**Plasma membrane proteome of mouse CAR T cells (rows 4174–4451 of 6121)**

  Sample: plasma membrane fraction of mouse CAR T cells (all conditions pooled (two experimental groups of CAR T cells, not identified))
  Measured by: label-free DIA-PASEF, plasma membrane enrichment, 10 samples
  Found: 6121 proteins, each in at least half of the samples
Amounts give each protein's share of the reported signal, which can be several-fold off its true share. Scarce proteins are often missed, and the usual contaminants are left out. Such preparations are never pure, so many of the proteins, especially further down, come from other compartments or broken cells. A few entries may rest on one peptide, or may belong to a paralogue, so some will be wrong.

| Gene | Protein | Share (ppm) | Detected in | Annotated in |
| --- | --- | --- | --- | --- |
| Ppm1b | Protein phosphatase 1B | 14 | 10/10 | cytoplasm and cytosol |
| Snf8 | Vacuolar-sorting protein SNF8 | 14 | 10/10 | cytoplasm and endosome membrane |
| Lif | Leukemia inhibitory factor | 14 | 9/10 | secreted |
| Exoc3 | Exocyst complex component 3 | 14 | 10/10 | cytoplasm and perinuclear region |
| Snx17 | Sorting nexin-17 | 14 | 10/10 | cytoplasm and early endosome |
| Akap10 | A-kinase anchor protein 10, mitochondrial | 14 | 10/10 | mitochondrion and membrane |
| Eeig1 | Early estrogen-induced gene 1 protein | 14 | 10/10 | nucleus and cytoplasm |
| Ptpn12 | Tyrosine-protein phosphatase non-receptor type 12 | 14 | 10/10 | cytoplasm and cell junction |
| C2cd5 | C2 domain-containing protein 5 | 14 | 10/10 | cytoplasmic vesicle membrane and cytoplasm |
| Nisch | Nischarin | 14 | 10/10 | cell membrane and cytoplasm |
| Tmem222 | Transmembrane protein 222 | 14 | 7/10 | membrane and cell projection |
| Eif2ak2 | Interferon-induced, double-stranded RNA-activated protein kinase | 14 | 10/10 | cytoplasm and nucleus |
| Marchf6 | E3 ubiquitin-protein ligase MARCHF6 | 14 | 8/10 | endoplasmic reticulum |
| Dnttip2 | Deoxynucleotidyltransferase terminal-interacting protein 2 | 13 | 10/10 | nucleus and nucleolus |
| Lyar | Cell growth-regulating nucleolar protein | 13 | 10/10 | nucleus and nucleolus |
| Rasgrp1 | RAS guanyl-releasing protein 1 | 13 | 10/10 | cytoplasm and cytosol |
| Mff | Mitochondrial fission factor | 13 | 10/10 | mitochondrion and peroxisome |
| Tex30 | Testis-expressed protein 30 | 13 | 10/10 |  |
| Tgfbr3 | Transforming growth factor beta receptor type 3 | 13 | 10/10 | cell membrane and secreted |
| Dhx57 | Putative ATP-dependent RNA helicase DHX57 | 13 | 9/10 |  |
| Sf3b4 | Splicing factor 3B subunit 4 | 13 | 10/10 | nucleus |
| Grap | GRB2-related adapter protein | 13 | 10/10 | membrane and synapse |
| Tmem126a | Transmembrane protein 126A | 13 | 10/10 | mitochondrion |
| Zdhhc17 | Palmitoyltransferase ZDHHC17 | 13 | 9/10 | Golgi and cytoplasmic vesicle membrane |
| Dcaf8 | DDB1- and CUL4-associated factor 8 | 13 | 10/10 | nucleus and cytoplasm |
| Jpt2 | Jupiter microtubule associated homolog 2 | 13 | 10/10 | cytoplasm and nucleus |
| Spred2 | Sprouty-related, EVH1 domain-containing protein 2 | 13 | 10/10 | cell membrane and cytoplasmic vesicle |
| Cog6 | Conserved oligomeric Golgi complex subunit 6 | 13 | 10/10 | Golgi |
| Stk16 | Serine/threonine-protein kinase 16 | 13 | 10/10 | cytoplasm and perinuclear region |
| Cep57 | Centrosomal protein of 57 kDa | 13 | 10/10 | nucleus and cytoplasm |
| Golm1 | Golgi membrane protein 1 | 13 | 10/10 | Golgi |
| Cry1 | Cryptochrome-1 | 13 | 10/10 | cytoplasm and nucleus |
| Uckl1 | Uridine-cytidine kinase-like 1 | 13 | 10/10 | cytoplasm and nucleus |
| Selenop | Selenoprotein P | 13 | 10/10 | secreted |
| Hspa2 | Heat shock-related 70 kDa protein 2 | 13 | 10/10 | cytoplasm and cytoskeleton |
| Lama4 | Laminin subunit alpha-4 | 13 | 10/10 | secreted and extracellular space |
| Gabpa | GA-binding protein alpha chain | 13 | 10/10 | nucleus |
| Ddx56 | Probable ATP-dependent RNA helicase DDX56 | 13 | 10/10 | nucleus and nucleolus |
| Pdcl3 | Phosducin-like protein 3 | 13 | 10/10 | cytoplasm and perinuclear region |
| Nelfe | Negative elongation factor E | 13 | 10/10 | nucleus and chromosome |
| Zfr | Zinc finger RNA-binding protein | 13 | 10/10 | nucleus and cytoplasm |
| Wdr45b | WD repeat domain phosphoinositide-interacting protein 3 | 13 | 10/10 | preautophagosomal structure and lysosome |
| Ythdf1 | YTH domain-containing family protein 1 | 13 | 9/10 | cytoplasm and p-body |
| Sdf2 | Stromal cell-derived factor 2 | 13 | 10/10 | secreted |
| Stk38 | Serine/threonine-protein kinase 38 | 13 | 10/10 | nucleus and cytoplasm |
| Eif2b2 | Translation initiation factor eIF2B subunit beta | 13 | 10/10 | cytoplasm and cytosol |
| Uxs1 | UDP-glucuronic acid decarboxylase 1 | 13 | 10/10 | Golgi |
| Spp2 | Secreted phosphoprotein 24 | 13 | 10/10 | secreted |
| Poldip3 | Polymerase delta-interacting protein 3 | 13 | 10/10 | nucleus and cytoplasm |
| Rassf1 | Ras association domain-containing protein 1 | 13 | 8/10 | cytoplasm and cytoskeleton |
| Hpdl | 4-hydroxyphenylpyruvate dioxygenase-like protein | 13 | 9/10 | mitochondrion |
| Mrpl15 | Large ribosomal subunit protein uL15m | 13 | 8/10 | mitochondrion |
| Nabp1 | SOSS complex subunit B2 | 13 | 10/10 | nucleus |
| Ddt | D-dopachrome decarboxylase | 13 | 10/10 | cytoplasm |
| Parvg | Gamma-parvin | 13 | 10/10 | cell junction and focal adhesion |
| Cstf1 | Cleavage stimulation factor subunit 1 | 13 | 10/10 | nucleus |
| Tonsl | Tonsoku-like protein | 13 | 10/10 | nucleus and chromosome |
| Cbx1 | Chromobox protein homolog 1 | 13 | 9/10 | nucleus |
| Neu3 | Sialidase-3 | 13 | 10/10 | cell membrane and membrane |
| Pbdc1 | Protein PBDC1 | 13 | 10/10 |  |
| Lclat1 | Lysocardiolipin acyltransferase 1 | 13 | 9/10 | endoplasmic reticulum |
| Gng10 | Guanine nucleotide-binding protein G(I)/G(S)/G(O) subunit gamma-10 | 13 | 6/10 | cell membrane |
| Akr1c6 | Estradiol 17 beta-dehydrogenase 5 | 13 | 8/10 |  |
| Ccnl2 | Cyclin-L2 | 13 | 9/10 | nucleus and nucleoplasm |
| Relb | Transcription factor RelB | 13 | 10/10 | nucleus and cytoplasm |
| Tbc1d22a | TBC1 domain family member 22A | 13 | 10/10 |  |
| Slain2 | SLAIN motif-containing protein 2 | 13 | 10/10 | cytoplasm and cytoskeleton |
| Stard3 | StAR-related lipid transfer protein 3 | 13 | 10/10 | late endosome membrane |
| Rpl22l1 | Ribosomal protein eL22-like 1 | 13 | 10/10 |  |
| Niban2 | Protein Niban 2 | 13 | 10/10 | cytoplasm and cytosol |
| Golga3 | Golgin subfamily A member 3 | 13 | 10/10 | cytoplasm and Golgi |
| Itm2c | Integral membrane protein 2C | 13 | 10/10 | lysosome and cell membrane |
| Mcur1 | Mitochondrial calcium uniporter regulator 1 | 13 | 10/10 | mitochondrion |
| Psph | Phosphoserine phosphatase | 13 | 10/10 | cytoplasm and cytosol |
| Rwdd2b | RWD domain-containing protein 2B | 13 | 10/10 |  |
| Kras | GTPase KRas | 13 | 10/10 | cell membrane and endomembrane system |
| Izumo1r | Sperm-egg fusion protein Juno | 13 | 10/10 | cell membrane |
| Dlgap5 | Disks large-associated protein 5 | 13 | 10/10 | nucleus and cytoplasm |
| Hmgb3 | High mobility group protein B3 | 13 | 10/10 | nucleus and chromosome |
| Chmp5 | Charged multivesicular body protein 5 | 13 | 10/10 | cytoplasm and cytosol |
| Gen1 | Flap endonuclease GEN homolog 1 | 13 | 10/10 | nucleus |
| Dusp11 | RNA/RNP complex-1-interacting phosphatase | 13 | 10/10 | nucleus |
| Ak6 | Adenylate kinase isoenzyme 6 | 13 | 10/10 | cytoplasm and nucleus |
| Rab23 | Ras-related protein Rab-23 | 13 | 8/10 | cell membrane and cytoplasm |
| Nol6 | Nucleolar protein 6 | 13 | 9/10 | nucleus and nucleolus |
| Ebna1bp2 | Probable rRNA-processing protein EBP2 | 13 | 10/10 | nucleus and nucleolus |
| Bles03 | UPF0696 protein C11orf68 homolog | 13 | 8/10 |  |
| Tube1 | Tubulin epsilon chain | 13 | 10/10 | cytoplasm and cytoskeleton |
| B4gat1 | Beta-1,4-glucuronyltransferase 1 | 13 | 9/10 | Golgi |
| Pdcd2 | Programmed cell death protein 2 | 13 | 10/10 | nucleus |
| Bnip3 | BCL2/adenovirus E1B 19 kDa protein-interacting protein 3 | 13 | 9/10 | mitochondrion |
| Spout1 | 28S rRNA (uridine-N(3))-methyltransferase | 13 | 9/10 | cytoplasm and cytoskeleton |
| Coa3 | Cytochrome c oxidase assembly factor 3 homolog, mitochondrial | 13 | 8/10 | mitochondrion |
| Prelid2 | PRELI domain-containing protein 2 | 13 | 9/10 |  |
| Kgd4 | Alpha-ketoglutarate dehydrogenase component 4 | 13 | 10/10 | mitochondrion |
| Pik3r4 | Phosphoinositide 3-kinase regulatory subunit 4 | 13 | 10/10 | late endosome and cytoplasmic vesicle |
| Fpgs | Folylpolyglutamate synthase, mitochondrial | 13 | 10/10 | mitochondrion and cytoplasm |
| Pak6 | Serine/threonine-protein kinase PAK 6 | 13 | 10/10 | cytoplasm and nucleus |
| Lamtor2 | Ragulator complex protein LAMTOR2 | 13 | 10/10 | late endosome membrane and lysosome |
| Ager | Advanced glycosylation end product-specific receptor | 13 | 10/10 | cell membrane and cell projection |
| Exoc1 | Exocyst complex component 1 | 13 | 10/10 | midbody and midbody ring |
| H2-DMb1 | Class II histocompatibility antigen, M beta 1 chain | 13 | 10/10 | late endosome membrane and lysosome |
| Uap1l1 | UDP-N-acetylhexosamine pyrophosphorylase-like protein 1 | 13 | 10/10 |  |
| Arb2a | Cotranscriptional regulator ARB2A | 13 | 10/10 | nucleus and cytoplasm |
| Arid1a | AT-rich interactive domain-containing protein 1A | 13 | 10/10 | nucleus |
| Snx6 | Sorting nexin-6 | 13 | 10/10 | early endosome membrane and cytoplasmic vesicle |
| Smarca4 | SWI/SNF-related matrix-associated actin-dependent regulator of chromatin subfamily A member 4 | 13 | 10/10 | nucleus |
| Edf1 | Endothelial differentiation-related factor 1 | 13 | 10/10 | cytoplasm and nucleus |
| Ppp4c | Serine/threonine-protein phosphatase 4 catalytic subunit | 13 | 10/10 | cytoplasm and nucleus |
| Ciapin1 | Anamorsin | 13 | 10/10 | cytoplasm and nucleus |
| Sh3glb2 | Endophilin-B2 | 13 | 10/10 | cytoplasm |
| Cisd3 | CDGSH iron-sulfur domain-containing protein 3, mitochondrial | 13 | 10/10 | mitochondrion |
| Git1 | ARF GTPase-activating protein GIT1 | 13 | 10/10 | cytoplasm and presynapse |
| Pex5 | Peroxisomal targeting signal 1 receptor | 13 | 10/10 | cytoplasm and cytosol |
| Ptdss1 | Phosphatidylserine synthase 1 | 13 | 10/10 | endoplasmic reticulum |
| Aspscr1 | Tether containing UBX domain for GLUT4 | 13 | 10/10 | endomembrane system and endoplasmic reticulum |
| Ccr7 | C-C chemokine receptor type 7 | 13 | 10/10 | cell membrane |
| Slfn8 | Schlafen family member 8 | 13 | 10/10 | cytoplasm |
| Sbds | Ribosome maturation protein SBDS | 13 | 10/10 | cytoplasm and nucleus |
| Asl | Argininosuccinate lyase | 13 | 10/10 |  |
| Mepce | 7SK snRNA methylphosphate capping enzyme | 13 | 10/10 | nucleus |
| Ap4b1 | AP-4 complex subunit beta-1 | 13 | 10/10 | Golgi |
| E9Q0B3 | Uncharacterized membrane protein C3orf80 homolog | 13 | 10/10 | membrane |
| Vps52 | Vacuolar protein sorting-associated protein 52 homolog | 13 | 9/10 | Golgi and endosome membrane |
| Tex10 | Testis-expressed protein 10 | 13 | 10/10 | nucleus and nucleolus |
| Cd2bp2 | CD2 antigen cytoplasmic tail-binding protein 2 | 13 | 10/10 | cytoplasm and nucleus |
| Rabl6 | Rab-like protein 6 | 13 | 10/10 | nucleus and cytoplasm |
| Med15 | Mediator of RNA polymerase II transcription subunit 15 | 13 | 10/10 | cytoplasm and nucleus |
| Ndufv3 | NADH dehydrogenase [ubiquinone] flavoprotein 3, mitochondrial | 13 | 6/10 | mitochondrion |
| Pam16 | Mitochondrial import inner membrane translocase subunit TIM16 | 13 | 10/10 | mitochondrion |
| Ankrd13c | Ankyrin repeat domain-containing protein 13C | 13 | 10/10 | endoplasmic reticulum |
| Gpatch8 | G patch domain-containing protein 8 | 13 | 10/10 |  |
| Prkdc | DNA-dependent protein kinase catalytic subunit | 13 | 10/10 | nucleus and nucleolus |
| Prcp | Lysosomal Pro-X carboxypeptidase | 13 | 10/10 | lysosome |
| Mcee | Methylmalonyl-CoA epimerase, mitochondrial | 13 | 10/10 | mitochondrion |
| Gpr34 | Probable G-protein coupled receptor 34 | 13 | 10/10 | cell membrane |
| Mrpl48 | Large ribosomal subunit protein mL48 | 13 | 10/10 | mitochondrion |
| Brd2 | Bromodomain-containing protein 2 | 13 | 10/10 | nucleus and chromosome |
| Ptgir | Prostacyclin receptor | 13 | 10/10 | cell membrane |
| Nol8 | Nucleolar protein 8 | 13 | 10/10 | nucleus and nucleolus |
| Tnip2 | TNFAIP3-interacting protein 2 | 13 | 10/10 | cytoplasm |
| Il6st | Interleukin-6 receptor subunit beta | 13 | 8/10 | cell membrane |
| Irf7 | Interferon regulatory factor 7 | 13 | 7/10 | nucleus and cytoplasm |
| Nfatc2ip | NFATC2-interacting protein | 13 | 10/10 | nucleus and cytoplasm |
| Sf3a2 | Splicing factor 3A subunit 2 | 13 | 10/10 | nucleus |
| Ube2d1 | Ubiquitin-conjugating enzyme E2 D1 | 13 | 10/10 | cytoplasm |
| Pspc1 | Paraspeckle component 1 | 13 | 10/10 | nucleus and nucleolus |
| Fnip1 | Folliculin-interacting protein 1 | 13 | 8/10 | lysosome and cytoplasm |
| Espl1 | Separin | 13 | 10/10 | cytoplasm and nucleus |
| Uprt | Uracil phosphoribosyltransferase homolog | 12 | 10/10 | cytoplasm and nucleus |
| Shq1 | Protein SHQ1 homolog | 12 | 10/10 | cytoplasm and cytosol |
| Acp2 | Lysosomal acid phosphatase | 12 | 10/10 | lysosome |
| Acat2 | Acetyl-CoA acetyltransferase, cytosolic | 12 | 10/10 | cytoplasm and cytosol |
| Naa30 | N-alpha-acetyltransferase 30 | 12 | 10/10 | cytoplasm and nucleus |
| Wdr37 | WD repeat-containing protein 37 | 12 | 10/10 | cytoplasm and nucleus |
| Mtmr3 | Phosphatidylinositol-3,5-bisphosphate 3-phosphatase MTMR3 | 12 | 10/10 | cytoplasm and cytosol |
| Cep97 | Centrosomal protein of 97 kDa | 12 | 10/10 | cytoplasm and cytoskeleton |
| Sfswap | Splicing factor, suppressor of white-apricot homolog | 12 | 10/10 | nucleus |
| Gnptg | N-acetylglucosamine-1-phosphotransferase subunit gamma | 12 | 10/10 | secreted and Golgi |
| Q8C5K5 | Uncharacterized protein CXorf38 homolog | 12 | 10/10 |  |
| Hdac8 | Histone deacetylase 8 | 12 | 9/10 | nucleus and chromosome |
| Wtap | Pre-mRNA-splicing regulator WTAP | 12 | 10/10 | nucleus and nucleoplasm |
| Txk | Tyrosine-protein kinase TXK | 12 | 10/10 | cytoplasm and nucleus |
| Irak1 | Interleukin-1 receptor-associated kinase 1 | 12 | 10/10 | cytoplasm and nucleus |
| Vps37b | Vacuolar protein sorting-associated protein 37B | 12 | 10/10 | late endosome membrane |
| Peak1 | Inactive tyrosine-protein kinase PEAK1 | 12 | 10/10 | cytoplasm and cytoskeleton |
| Spdl1 | Protein Spindly | 12 | 10/10 | cytoplasm and cytoskeleton |
| Tnfsf14 | Tumor necrosis factor ligand superfamily member 14 | 12 | 9/10 | cell membrane and secreted |
| Pradc1 | Protease-associated domain-containing protein 1 | 12 | 10/10 | secreted |
| Ints14 | Integrator complex subunit 14 | 12 | 9/10 | nucleus |
| Cep135 | Centrosomal protein of 135 kDa | 12 | 7/10 | cytoplasm and cytoskeleton |
| Alg10b | Dol-P-Glc:Glc(2)Man(9)GlcNAc(2)-PP-Dol alpha-1,2-glucosyltransferase | 12 | 10/10 | endoplasmic reticulum |
| Rgs3 | Regulator of G-protein signaling 3 | 12 | 10/10 | cytoplasm and cell membrane |
| Polr2c | DNA-directed RNA polymerase II subunit RPB3 | 12 | 10/10 | nucleus |
| Romo1 | Reactive oxygen species modulator 1 | 12 | 10/10 | mitochondrion |
| Zcchc2 | Zinc finger CCHC domain-containing protein 2 | 12 | 10/10 |  |
| Lysmd3 | LysM and putative peptidoglycan-binding domain-containing protein 3 | 12 | 6/10 | cell membrane and Golgi |
| Abcg3 | ATP-binding cassette sub-family G member 3 | 12 | 10/10 | membrane |
| Rwdd1 | RWD domain-containing protein 1 | 12 | 10/10 |  |
| Chaf1b | Chromatin assembly factor 1 subunit B | 12 | 10/10 | nucleus and cytoplasm |
| Prkaca | cAMP-dependent protein kinase catalytic subunit alpha | 12 | 10/10 | cytoplasm and cell membrane |
| Rngtt | mRNA-capping enzyme | 12 | 10/10 | nucleus |
| Txlna | Alpha-taxilin | 12 | 10/10 |  |
| Ptger2 | Prostaglandin E2 receptor EP2 subtype | 12 | 10/10 | cell membrane |
| Abi3 | ABI gene family member 3 | 12 | 10/10 | cytoplasm |
| Prkci | Protein kinase C iota type | 12 | 10/10 | cytoplasm and membrane |
| Anapc7 | Anaphase-promoting complex subunit 7 | 12 | 10/10 | cytoplasm and cytoskeleton |
| Nudt13 | NAD(P)H pyrophosphatase NUDT13, mitochondrial | 12 | 10/10 | mitochondrion |
| Tnfrsf22 | Tumor necrosis factor receptor superfamily member 22 | 12 | 10/10 | cell membrane and secreted |
| P01736 | T-cell receptor beta chain V region PHDS203 | 12 | 5/10 |  |
| Als2 | Alsin | 12 | 10/10 |  |
| Mios | GATOR2 complex protein MIOS | 12 | 9/10 | lysosome |
| Ndufaf4 | NADH dehydrogenase [ubiquinone] 1 alpha subcomplex assembly factor 4 | 12 | 10/10 | mitochondrion and membrane |
| Trim56 | E3 ubiquitin-protein ligase TRIM56 | 12 | 9/10 | cytoplasm |
| Gpd1l | Glycerol-3-phosphate dehydrogenase 1-like protein | 12 | 10/10 | cytoplasm |
| Ak1 | Adenylate kinase isoenzyme 1 | 12 | 7/10 | cytoplasm |
| Exd2 | Exonuclease 3'-5' domain-containing protein 2 | 12 | 10/10 | mitochondrion and nucleus |
| Tnfrsf11b | Tumor necrosis factor receptor superfamily member 11B | 12 | 10/10 | secreted |
| Rap2a | Ras-related protein Rap-2a | 12 | 10/10 | midbody and cell projection |
| Pik3c3 | Phosphatidylinositol 3-kinase catalytic subunit type 3 | 12 | 10/10 | midbody and late endosome |
| Heg1 | Protein HEG homolog 1 | 12 | 5/10 | cell membrane and cell junction |
| Otud6b | Deubiquitinase OTUD6B | 12 | 8/10 |  |
| Znfx1 | NFX1-type zinc finger-containing protein 1 | 12 | 10/10 | mitochondrion and cytoplasm |
| Tbc1d5 | TBC1 domain family member 5 | 12 | 10/10 | endosome membrane and cytoplasmic vesicle |
| Sephs1 | Selenide, water dikinase 1 | 12 | 10/10 | cell membrane and nucleus |
| Utp14a | U3 small nucleolar RNA-associated protein 14 homolog A | 12 | 10/10 | nucleus and nucleolus |
| Pafah1b3 | Platelet-activating factor acetylhydrolase IB subunit alpha1 | 12 | 10/10 | cytoplasm |
| Lipt1 | Lipoyl amidotransferase LIPT1, mitochondrial | 12 | 9/10 | mitochondrion |
| Lpar5 | Lysophosphatidic acid receptor 5 | 12 | 10/10 | cell membrane |
| Metap2 | Methionine aminopeptidase 2 | 12 | 10/10 | cytoplasm |
| Pbxip1 | Pre-B-cell leukemia transcription factor-interacting protein 1 | 12 | 10/10 | cytoplasm and cytoskeleton |
| Chst12 | Carbohydrate sulfotransferase 12 | 12 | 10/10 | Golgi |
| Limk2 | LIM domain kinase 2 | 12 | 10/10 | cytoplasm and cytoskeleton |
| Birc5 | Baculoviral IAP repeat-containing protein 5 | 12 | 8/10 | cytoplasm and nucleus |
| Tmem147 | BOS complex subunit TMEM147 | 12 | 8/10 | endoplasmic reticulum and nucleus |
| Wdr91 | WD repeat-containing protein 91 | 12 | 10/10 | early endosome membrane and late endosome membrane |
| Nectin1 | Nectin-1 | 12 | 10/10 | cell membrane and cell junction |
| Bfar | Bifunctional apoptosis regulator | 12 | 9/10 | endoplasmic reticulum |
| Smpd2 | Sphingomyelin phosphodiesterase 2 | 12 | 9/10 | cell membrane |
| Wdr90 | WD repeat-containing protein 90 | 12 | 9/10 | cytoplasm and cytoskeleton |
| Afg2b | ATPase family gene 2 protein homolog B | 12 | 10/10 | cytoplasm and cytoskeleton |
| Rufy2 | RUN and FYVE domain-containing protein 2 | 12 | 9/10 | nucleus |
| Vps18 | Vacuolar protein sorting-associated protein 18 homolog | 12 | 10/10 | late endosome membrane and lysosome |
| Ccnk | Cyclin-K | 12 | 10/10 | nucleus |
| Il10ra | Interleukin-10 receptor subunit alpha | 12 | 10/10 | cell membrane and cytoplasm |
| Dolpp1 | Dolichyldiphosphatase 1 | 12 | 10/10 | endoplasmic reticulum |
| Knl1 | Outer kinetochore KNL1 complex subunit KNL1 | 12 | 10/10 | nucleus and chromosome |
| Lrrc8d | Volume-regulated anion channel subunit LRRC8D | 12 | 10/10 | cell membrane and endoplasmic reticulum |
| Nelfa | Negative elongation factor A | 12 | 10/10 | nucleus |
| Maea | E3 ubiquitin-protein transferase MAEA | 12 | 10/10 | cytoplasm and nucleus |
| Dhx58 | ATP-dependent RNA helicase DHX58 | 12 | 8/10 | cytoplasm |
| Pcyt2 | Ethanolamine-phosphate cytidylyltransferase | 12 | 10/10 |  |
| Znf511 | Zinc finger protein 511 | 12 | 10/10 | nucleus |
| Larp7 | La-related protein 7 | 12 | 10/10 | nucleus and nucleoplasm |
| Gga1 | ADP-ribosylation factor-binding protein GGA1 | 12 | 10/10 | Golgi and endosome membrane |
| Ano10 | Anoctamin-10 | 12 | 10/10 | cell membrane |
| Alas1 | 5-aminolevulinate synthase, non-specific, mitochondrial | 12 | 9/10 | mitochondrion |
| Mtmr4 | Phosphatidylinositol-3,5-bisphosphate 3-phosphatase MTMR4 | 12 | 10/10 | early endosome membrane and recycling endosome membrane |
| C1galt1c1 | C1GALT1-specific chaperone 1 | 12 | 10/10 | membrane |
| Daxx | Death domain-associated protein 6 | 12 | 8/10 | cytoplasm and nucleus |
| Borcs5 | BLOC-1-related complex subunit 5 | 12 | 7/10 | lysosome |
| Mtnd4 | NADH-ubiquinone oxidoreductase chain 4 | 12 | 9/10 | mitochondrion |
| Vcpip1 | Deubiquitinating protein VCPIP1 | 12 | 10/10 | nucleus and cytoplasm |
| Il10 | Interleukin-10 | 12 | 10/10 | secreted |
| Higd1a | HIG1 domain family member 1A, mitochondrial | 12 | 10/10 | mitochondrion |
| Rpusd3 | Mitochondrial mRNA pseudouridine synthase Rpusd3 | 12 | 8/10 | mitochondrion |
| Epg5 | Ectopic P granules protein 5 homolog | 12 | 10/10 | cytoplasm and perinuclear region |
| Ptcd1 | Pentatricopeptide repeat-containing protein 1, mitochondrial | 12 | 8/10 | mitochondrion |
| Fastkd5 | FAST kinase domain-containing protein 5, mitochondrial | 12 | 10/10 | mitochondrion |
| Nfil3 | Nuclear factor interleukin-3-regulated protein | 12 | 9/10 | nucleus |
| Adk | Adenosine kinase | 12 | 10/10 | nucleus and cytoplasm |
| Slc35f6 | Solute carrier family 35 member F6 | 12 | 10/10 | mitochondrion and lysosome |
| Tmem128 | Transmembrane protein 128 | 12 | 9/10 | membrane |
| Tmsb4x | Thymosin beta-4 | 12 | 8/10 | cytoplasm and cytoskeleton |
| Tmem106b | Transmembrane protein 106B | 12 | 10/10 | late endosome membrane and lysosome |
| Lig3 | DNA ligase 3 | 12 | 9/10 | nucleus |
| Hexa | Beta-hexosaminidase subunit alpha | 12 | 10/10 | lysosome |
| Hras | GTPase HRas | 12 | 8/10 | cell membrane and Golgi |
| Camlg | Guided entry of tail-anchored proteins factor CAMLG | 12 | 9/10 | endoplasmic reticulum |
| Pold3 | DNA polymerase delta subunit 3 | 12 | 10/10 | cytoplasm and nucleus |
| Cyria | CYFIP-related Rac1 interactor A | 12 | 9/10 | membrane |
| Pfkm | ATP-dependent 6-phosphofructokinase, muscle type | 12 | 10/10 | cytoplasm and cell projection |
| Zfpl1 | Zinc finger protein-like 1 | 12 | 10/10 | Golgi |
| P06323 | T-cell receptor alpha chain V region CTL-F3 | 12 | 5/10 |  |
| Tsnax | Translin-associated protein X | 12 | 10/10 | cytoplasm and perinuclear region |
| Zyg11b | Protein zyg-11 homolog B | 12 | 10/10 |  |
| Nae1 | NEDD8-activating enzyme E1 regulatory subunit | 12 | 10/10 | cell membrane |
| Cnot7 | CCR4-NOT transcription complex subunit 7 | 12 | 10/10 | nucleus and cytoplasm |
| Atm | Serine-protein kinase ATM | 12 | 9/10 | nucleus and cytoplasmic vesicle |
| Ttc19 | Tetratricopeptide repeat protein 19, mitochondrial | 12 | 10/10 | mitochondrion |
| Gltp | Glycolipid transfer protein | 12 | 10/10 | cytoplasm |
| Gapdhs | Glyceraldehyde-3-phosphate dehydrogenase, testis-specific | 12 | 10/10 | cytoplasm |
| Leo1 | RNA polymerase-associated protein LEO1 | 11 | 10/10 | nucleus |
| Rrad | GTP-binding protein RAD | 11 | 10/10 | cell membrane |
| Alg9 | Alpha-1,2-mannosyltransferase ALG9 | 11 | 10/10 | endoplasmic reticulum |
| Gdi1 | Rab GDP dissociation inhibitor alpha | 11 | 10/10 | cytoplasm and Golgi |
| Mndal | Myeloid cell nuclear differentiation antigen-like protein | 11 | 9/10 | nucleus |
| Syne3 | Nesprin-3 | 11 | 8/10 | nucleus and rough endoplasmic reticulum |